**Bacteroides thetaiotaomicron BT_0914a, DUF4295 domain-containing protein [E7MCA4]**

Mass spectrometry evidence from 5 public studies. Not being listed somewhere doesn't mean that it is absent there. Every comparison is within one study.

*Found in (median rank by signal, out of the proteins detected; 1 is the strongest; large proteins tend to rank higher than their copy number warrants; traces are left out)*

cultured cells (Bacteroides thetaiotaomicron with Agathobacter rectalis); no. 49 of 2000 (1 study)
cultured cells; no. 100 of 1900 (4 studies, 34 to 560)

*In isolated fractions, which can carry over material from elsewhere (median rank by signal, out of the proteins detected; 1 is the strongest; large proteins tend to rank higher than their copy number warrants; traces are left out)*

cultured cells, membranes; no. 890 of 3200 (1 study)

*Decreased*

egg-white protein vs glucose as sole carbon source [Bacteroides thetaiotaomicron VPI-5482 cultures in minimal medium]: 2.6x (n=3)
mucin vs glucose as sole carbon source [Bacteroides thetaiotaomicron VPI-5482 cultures in minimal medium]: 2.2x (n=3)
soy protein vs glucose as sole carbon source [Bacteroides thetaiotaomicron VPI-5482 cultures in minimal medium]: 2.2x (n=3)
egg-white protein vs yeast protein as sole carbon source [Bacteroides thetaiotaomicron VPI-5482 cultures in minimal medium]: 1.8x (n=4)
ppGpp0 in rokA deletion vs rokA deletion alone [whole cells of Bacteroides thetaiotaomicron VPI-5482]: 1.7x (n=5)
rokA deletion in ppGpp0 background vs ppGpp0 alone [whole cells of Bacteroides thetaiotaomicron VPI-5482]: 2.3x (n=6)